Title: PE 46:12

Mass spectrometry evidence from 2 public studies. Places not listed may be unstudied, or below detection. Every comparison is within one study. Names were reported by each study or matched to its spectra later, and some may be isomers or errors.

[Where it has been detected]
- liver (Mus musculus) | 1 study
- cerebral cortex (Mus musculus) | 1 study
- cerebellum (Mus musculus) | 1 study
- hippocampus (Mus musculus) | 1 study
- hypothalamus (Mus musculus) | 1 study
- medulla (Mus musculus) | 1 study
- midbrain (Mus musculus) | 1 study
- olfactory bulb (Mus musculus) | 1 study
- pons (Mus musculus) | 1 study
- thalamus (Mus musculus) | 1 study
- basal ganglia (Mus musculus) | 1 study

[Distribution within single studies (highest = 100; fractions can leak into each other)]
- Mus musculus: cerebellum 100, medulla 90, pons 77, midbrain 62, down to basal ganglia 13

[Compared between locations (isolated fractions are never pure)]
- brain regions of 92-week-old wild-type C57BL/6N mice; cerebellum vs cerebral cortex: 2.3x higher (n=16)